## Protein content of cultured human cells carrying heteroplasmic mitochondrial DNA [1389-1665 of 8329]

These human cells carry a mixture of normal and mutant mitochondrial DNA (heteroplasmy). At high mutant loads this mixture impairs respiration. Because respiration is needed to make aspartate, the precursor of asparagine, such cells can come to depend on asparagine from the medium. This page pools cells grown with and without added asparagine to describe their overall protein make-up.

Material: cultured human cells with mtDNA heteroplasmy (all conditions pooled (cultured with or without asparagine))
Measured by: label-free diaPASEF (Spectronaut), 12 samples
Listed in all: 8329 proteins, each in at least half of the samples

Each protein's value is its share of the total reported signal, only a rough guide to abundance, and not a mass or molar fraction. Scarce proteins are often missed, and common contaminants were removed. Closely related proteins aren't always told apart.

rank,symbol,protein_name,share (ppm)
1389,DBI,Acyl-CoA-binding protein,140
1390,PDE12,"2',5'-phosphodiesterase 12",140
1391,ACBD3,Golgi resident protein GCP60,140
1392,FAM3C,Protein FAM3C,140
1393,SMARCA4,SWI/SNF-related matrix-associated actin-dependent regulator of chromatin subfamily A member 4,140
1394,BCAM,Basal cell adhesion molecule,140
1395,DSP,Desmoplakin,140
1396,PRPF6,Pre-mRNA-processing factor 6,140
1397,NDUFB6,NADH dehydrogenase [ubiquinone] 1 beta subcomplex subunit 6,140
1398,NUP107,Nuclear pore complex protein Nup107,140
1399,SEPTIN10,Septin-10,140
1400,MOB4,MOB-like protein phocein,140
1401,NDUFS3,"NADH dehydrogenase [ubiquinone] iron-sulfur protein 3, mitochondrial",140
1402,PURB,Transcriptional regulator protein Pur-beta,140
1403,PRPF4,U4/U6 small nuclear ribonucleoprotein Prp4,140
1404,PRMT5,Protein arginine N-methyltransferase 5,140
1405,WDR75,WD repeat-containing protein 75,140
1406,HARS1,"Histidine--tRNA ligase, cytoplasmic",140
1407,TIMM8B,Mitochondrial import inner membrane translocase subunit Tim8 B,140
1408,SNX5,Sorting nexin-5,140
1409,GFPT1,Glutamine--fructose-6-phosphate aminotransferase [isomerizing] 1,140
1410,ZC3HAV1,Zinc finger CCCH-type antiviral protein 1,140
1411,SUCLA2,Succinate--CoA ligase,140
1412,ITGA7,Integrin alpha-7,140
1413,BCAP31,B-cell receptor-associated protein 31,140
1414,CSRP2,Cysteine and glycine-rich protein 2,140
1415,PFDN6,Prefoldin subunit 6,140
1416,ANXA4,Annexin A4,140
1417,SEC61B,Protein transport protein Sec61 subunit beta,140
1418,RBM4,RNA-binding protein 4,140
1419,HMOX1,Heme oxygenase 1,140
1420,B4E2S3,cDNA FLJ56561,140
1421,BCL2L13,Bcl-2-like protein 13,140
1422,NES,"Nestin, isoform CRA_c",140
1423,MRPS30,Large ribosomal subunit protein mL65,140
1424,USP10,Ubiquitin carboxyl-terminal hydrolase 10,140
1425,CDK11B,Cyclin-dependent kinase 11B,130
1426,MAK16,Protein MAK16 homolog,130
1427,LTA4H,Leukotriene A-4 hydrolase,130
1428,DNAJB1,DnaJ homolog subfamily B member 1,130
1429,SRP72,Signal recognition particle subunit SRP72,130
1430,ECPAS,Proteasome adapter and scaffold protein ECM29,130
1431,SF3B4,Splicing factor 3B subunit 4,130
1432,SMCHD1,Structural maintenance of chromosomes flexible hinge domain-containing protein 1,130
1433,RO60,RNA-binding protein RO60,130
1434,AARS1,"Alanine--tRNA ligase, cytoplasmic",130
1435,PNN,Pinin,130
1436,MYDGF,Myeloid-derived growth factor,130
1437,GOLT1B,Vesicle transport protein GOT1B,130
1438,POFUT2,GDP-fucose protein O-fucosyltransferase 2,130
1439,WDR43,WD repeat-containing protein 43,130
1440,PGD,"6-phosphogluconate dehydrogenase, decarboxylating",130
1441,GOLGB1,Golgin subfamily B member 1,130
1442,SH3BGRL3,SH3 domain-binding glutamic acid-rich-like protein 3,130
1443,SEPTIN6,Septin-6,130
1444,ABHD12,Lysophosphatidylserine lipase ABHD12,130
1445,MRPL20,Large ribosomal subunit protein bL20m,130
1446,PGRMC2,Membrane-associated progesterone receptor component 2,130
1447,PPP1R8,Nuclear inhibitor of protein phosphatase 1,130
1448,RNPS1,RNA-binding protein with serine-rich domain 1,130
1449,HIBCH,"3-hydroxyisobutyryl-CoA hydrolase, mitochondrial",130
1450,TAX1BP3,Tax1-binding protein 3,130
1451,FNDC3B,Fibronectin type III domain-containing protein 3B,130
1452,MAVS,Mitochondrial antiviral-signaling protein,130
1453,EPHB2,Ephrin type-B receptor 2,130
1454,MRPL21,Large ribosomal subunit protein bL21m,130
1455,STXBP1,Syntaxin-binding protein 1,130
1456,GSTO1,Glutathione S-transferase omega,130
1457,CPSF4,Cleavage and polyadenylation specificity factor subunit 4,130
1458,RANBP1,Ran-specific GTPase-activating protein,130
1459,FAF2,FAS-associated factor 2,130
1460,IMPDH,Inosine-5'-monophosphate dehydrogenase,130
1461,WDR36,WD repeat-containing protein 36,130
1462,FLRT2,Leucine-rich repeat transmembrane protein FLRT2,130
1463,FAM98B,Protein FAM98B,130
1464,SNX1,Sorting nexin-1,130
1465,NUP85,Nuclear pore complex protein Nup85,130
1466,GSDME,Gasdermin-E,130
1467,RFC1,Replication factor C subunit 1,130
1468,H1-0,Histone H1.0,130
1469,FXR1,RNA-binding protein FXR1,130
1470,CYFIP1,Cytoplasmic FMR1-interacting protein 1,130
1471,ARVCF,Splicing regulator ARVCF,130
1472,TIMM23,Mitochondrial import inner membrane translocase subunit Tim23,130
1473,ZNF638,Zinc finger protein 638,130
1474,EDF1,Endothelial differentiation-related factor 1,130
1475,EDIL3,EGF-like repeat and discoidin I-like domain-containing protein 3,130
1476,THOC1,THO complex subunit 1,130
1477,SEC63,Translocation protein SEC63 homolog,130
1478,UTP4,U3 small nucleolar RNA-associated protein 4 homolog,130
1479,DDAH2,Putative hydrolase DDAH2,130
1480,COA3,"Cytochrome c oxidase assembly factor 3 homolog, mitochondrial",130
1481,VPS29,Vacuolar protein sorting-associated protein 29,130
1482,COTL1,Coactosin-like protein,130
1483,STIM1,Stromal interaction molecule 1,130
1484,CPSF7,Cleavage and polyadenylation specificity factor subunit 7,130
1485,RAE1,mRNA export factor RAE1,130
1486,NLN,"Neurolysin, mitochondrial",130
1487,EIF3F,Eukaryotic translation initiation factor 3 subunit F,130
1488,PCCB,"Propionyl-CoA carboxylase beta chain, mitochondrial",130
1489,USP28,Ubiquitin carboxyl-terminal hydrolase 28,130
1490,KRR1,KRR1 small subunit processome component homolog,130
1491,DNAJC3,DnaJ homolog subfamily C member 3,130
1492,RHOA,Transforming protein RhoA,130
1493,ZC3H15,Zinc finger CCCH domain-containing protein 15,130
1494,RRP12,RRP12-like protein,130
1495,PHPT1,14 kDa phosphohistidine phosphatase,130
1496,POLR2C,DNA-directed RNA polymerase II subunit RPB3,130
1497,UTP15,U3 small nucleolar RNA-associated protein 15 homolog,130
1498,JUP,"Junction plakoglobin, isoform CRA_a",130
1499,SNTB2,Beta-2-syntrophin,130
1500,CSTF3,Cleavage stimulation factor subunit 3,130
1501,PRRC1,Protein PRRC1,130
1502,COX5A,"Cytochrome c oxidase subunit 5A, mitochondrial",130
1503,MRPS34,Small ribosomal subunit protein mS34,130
1504,HAT1,Histone acetyltransferase type B catalytic subunit,130
1505,PGAM5,"Serine/threonine-protein phosphatase PGAM5, mitochondrial",130
1506,SCAMP1,Secretory carrier-associated membrane protein 1,130
1507,VLDLR,Very low-density lipoprotein receptor,130
1508,SRSF5,Serine/arginine-rich splicing factor 5,130
1509,GTPBP4,GTP-binding protein 4,130
1510,FAM107B,Protein FAM107B,130
1511,DCPS,m7GpppX diphosphatase,130
1512,SAFB,Scaffold attachment factor B1,130
1513,SNRPC,U1 small nuclear ribonucleoprotein C,130
1514,TPD52,Tumor protein D52,130
1515,DPYSL3,Dihydropyrimidinase-related protein 3,130
1516,DBNL,Drebrin-like protein,130
1517,TMED4,Transmembrane emp24 domain-containing protein 4,130
1518,PAF1,RNA polymerase II-associated factor 1 homolog,130
1519,MSH2,DNA mismatch repair protein Msh2,130
1520,COMMD3,COMM domain-containing protein 3,130
1521,RRP1B,Ribosomal RNA processing protein 1 homolog B,130
1522,FADS3,Fatty acid desaturase 3,130
1523,POLDIP2,Polymerase delta-interacting protein 2,120
1524,PRPF31,U4/U6 small nuclear ribonucleoprotein Prp31,120
1525,APP,Amyloid-beta A4 protein,120
1526,RBM12,RNA-binding protein 12,120
1527,APRT,Adenine phosphoribosyltransferase,120
1528,RBM42,RNA-binding protein 42,120
1529,HSPH1,Heat shock protein 105 kDa,120
1530,SRPK1,SRSF protein kinase 1,120
1531,MRPL22,Large ribosomal subunit protein uL22m,120
1532,MRPL9,Large ribosomal subunit protein bL9m,120
1533,NXF1,Nuclear RNA export factor 1,120
1534,SYNJ2BP,Synaptojanin-2-binding protein,120
1535,PHF5A,PHD finger-like domain-containing protein 5A,120
1536,TXNL1,Thioredoxin-like protein 1,120
1537,SF3B5,Splicing factor 3B subunit 5,120
1538,SNX6,Sorting nexin-6,120
1539,GPNMB,Transmembrane glycoprotein NMB,120
1540,MRPS35,Small ribosomal subunit protein mS35,120
1541,APOL2,Apolipoprotein L2,120
1542,FGF2,Fibroblast growth factor 2,120
1543,SLC39A14,Metal cation symporter ZIP14,120
1544,B4DJL0,Dolichyl-diphosphooligosaccharide--protein glycosyltransferase subunit 2,120
1545,ZNF326,DBIRD complex subunit ZNF326,120
1546,ENAH,ENAH actin regulator,120
1547,RANBP2,E3 SUMO-protein ligase RanBP2,120
1548,PSMD7,26S proteasome non-ATPase regulatory subunit 7,120
1549,DHX30,ATP-dependent RNA helicase DHX30,120
1550,MAPK1,Mitogen-activated protein kinase 1,120
1551,GTF3C5,General transcription factor 3C polypeptide 5,120
1552,DAPK3,Death-associated protein kinase 3,120
1553,GOT1,"Aspartate aminotransferase, cytoplasmic",120
1554,SQLE,Squalene monooxygenase,120
1555,FBLN1,Fibulin-1,120
1556,MAPK3,Mitogen-activated protein kinase 3,120
1557,TMEM128,Transmembrane protein 128,120
1558,UTRN,Utrophin,120
1559,ATP6V1E1,V-type proton ATPase subunit E 1,120
1560,GOLGA1,"Golgi autoantigen, golgin subfamily a, 1, isoform CRA_a",120
1561,SNRNP40,U5 small nuclear ribonucleoprotein 40 kDa protein,120
1562,LPP,Lipoma-preferred partner,120
1563,CHTOP,Chromatin target of PRMT1 protein,120
1564,FMNL3,Formin-like protein 3,120
1565,PRKAR1A,cAMP-dependent protein kinase type I-alpha regulatory subunit,120
1566,TAPBP,Tapasin,120
1567,KANK2,KN motif and ankyrin repeat domain-containing protein 2,120
1568,IMP4,U3 small nucleolar ribonucleoprotein protein IMP4,120
1569,PTPMT1,Phosphatidylglycerophosphatase and protein-tyrosine phosphatase 1,120
1570,DDX47,Probable ATP-dependent RNA helicase DDX47,120
1571,SH3GL1,Endophilin-A2,120
1572,SORBS3,Vinexin,120
1573,CBX1,Chromobox protein homolog 1,120
1574,RMDN1,Regulator of microtubule dynamics protein 1,120
1575,RBFOX2,RNA binding protein fox-1 homolog 2,120
1576,PPOX,Protoporphyrinogen oxidase,120
1577,DDX42,ATP-dependent RNA helicase DDX42,120
1578,PEBP1,Phosphatidylethanolamine-binding protein 1,120
1579,ILVBL,2-hydroxyacyl-CoA lyase 2,120
1580,DDT,D-dopachrome decarboxylase,120
1581,MRPL16,Large ribosomal subunit protein uL16m,120
1582,PNPT1,"Polyribonucleotide nucleotidyltransferase 1, mitochondrial",120
1583,KIF5B,Kinesin-1 heavy chain,120
1584,MRPL53,Large ribosomal subunit protein mL53,120
1585,LRRFIP2,Leucine-rich repeat flightless-interacting protein 2,120
1586,HPRT1,Hypoxanthine-guanine phosphoribosyltransferase,120
1587,NELFB,Negative elongation factor B,120
1588,NOL6,Nucleolar protein 6,120
1589,MRPS21,Small ribosomal subunit protein bS21m,120
1590,HMGB3,High mobility group protein B3,120
1591,UBA6,Ubiquitin-like modifier-activating enzyme 6,120
1592,TES,Testin,120
1593,CMTM6,CKLF-like MARVEL transmembrane domain-containing protein 6,120
1594,UBE4A,Ubiquitin conjugation factor E4 A,120
1595,CBR1,Carbonyl reductase [NADPH] 1,120
1596,AGFG1,Arf-GAP domain and FG repeat-containing protein 1,120
1597,ATG9A,Autophagy-related protein 9A,120
1598,STAM,Signal transducing adapter molecule 1,120
1599,IDH3B,"Isocitrate dehydrogenase [NAD] subunit beta, mitochondrial",120
1600,POGLUT3,Protein O-glucosyltransferase 3,120
1601,EIF4E,Eukaryotic translation initiation factor 4E,120
1602,DES,Desmin,120
1603,MRPL38,Large ribosomal subunit protein mL38,120
1604,BYSL,Bystin,120
1605,GADD45GIP1,Large ribosomal subunit protein mL64,120
1606,UAP1,UDP-N-acetylhexosamine pyrophosphorylase,120
1607,REEP5,Receptor expression-enhancing protein 5,120
1608,B4DL86,"6-phosphogluconate dehydrogenase, decarboxylating",120
1609,SNAP23,Synaptosomal-associated protein 23,120
1610,CLPX,"ATP-dependent clpX-like chaperone, mitochondrial",120
1611,CHERP,Calcium homeostasis endoplasmic reticulum protein,120
1612,GTF3C1,General transcription factor 3C polypeptide 1,120
1613,PLBD2,Putative phospholipase B-like 2,120
1614,GLG1,Golgi apparatus protein 1,120
1615,NFASC,Neurofascin,120
1616,FBL,rRNA 2'-O-methyltransferase fibrillarin,120
1617,ARHGEF2,Rho guanine nucleotide exchange factor 2,120
1618,AKR7A2,Aflatoxin B1 aldehyde reductase member 2,120
1619,SPTLC1,Serine palmitoyltransferase 1,120
1620,ATXN2L,Ataxin-2-like protein,120
1621,B3KT70,hexokinase,120
1622,NDUFA5,NADH dehydrogenase [ubiquinone] 1 alpha subcomplex subunit 5,120
1623,IPO9,Importin-9,120
1624,DNM1L,Dynamin-1-like protein,110
1625,FAM114A1,Protein NOXP20,110
1626,FKBP4,Peptidyl-prolyl cis-trans isomerase FKBP4,110
1627,HSPBP1,Hsp70-binding protein 1,110
1628,DMAC1,Distal membrane-arm assembly complex protein 1,110
1629,PPFIBP1,Liprin-beta-1,110
1630,KMT2D,Histone-lysine N-methyltransferase 2D,110
1631,SNRPB2,U2 small nuclear ribonucleoprotein B'',110
1632,SRP14,Signal recognition particle 14 kDa protein,110
1633,DIDO1,Death-inducer obliterator 1,110
1634,PES1,Pescadillo homolog,110
1635,AP1G1,AP-1 complex subunit gamma-1,110
1636,PGLS,6-phosphogluconolactonase,110
1637,ATP5MK,"ATP synthase F(0) complex subunit k, mitochondrial",110
1638,PIGS,GPI-anchor transamidase component PIGS,110
1639,PPP2R2A,Serine/threonine-protein phosphatase 2A 55 kDa regulatory subunit B alpha isoform,110
1640,KDM3A,Lysine-specific demethylase 3A,110
1641,HGS,Hepatocyte growth factor-regulated tyrosine kinase substrate,110
1642,PDLIM3,PDZ and LIM domain protein 3,110
1643,DNAJC9,DnaJ homolog subfamily C member 9,110
1644,DYNC1I2,Cytoplasmic dynein 1 intermediate chain 2,110
1645,DNAJC11,DnaJ homolog subfamily C member 11,110
1646,TIMM8A,Mitochondrial import inner membrane translocase subunit Tim8 A,110
1647,AIP,AH receptor-interacting protein,110
1648,DIMT1,Dimethyladenosine transferase,110
1649,PBXIP1,Pre-B-cell leukemia transcription factor-interacting protein 1,110
1650,NUDT19,Acyl-coenzyme A diphosphatase NUDT19,110
1651,FUBP3,Far upstream element-binding protein 3,110
1652,RPL36A,Large ribosomal subunit protein eL42,110
1653,DPYSL4,Dihydropyrimidinase-related protein 4,110
1654,A0A1W2PNV4,Actin-related protein 2/3 complex subunit 1A,110
1655,CHCHD3,MICOS complex subunit MIC19,110
1656,PSMB4,Proteasome subunit beta type-4,110
1657,HADH,"Hydroxyacyl-coenzyme A dehydrogenase, mitochondrial",110
1658,ACP2,Lysosomal acid phosphatase,110
1659,MAT2B,Methionine adenosyltransferase 2 subunit beta,110
1660,PPP1R10,Serine/threonine-protein phosphatase 1 regulatory subunit 10,110
1661,BNIP3,BCL2/adenovirus E1B 19 kDa protein-interacting protein 3,110
1662,VBP1,Prefoldin subunit 3,110
1663,CNOT1,CCR4-NOT transcription complex subunit 1,110
1664,ERMP1,Endoplasmic reticulum metallopeptidase 1,110
1665,MRPS9,Small ribosomal subunit protein uS9m,110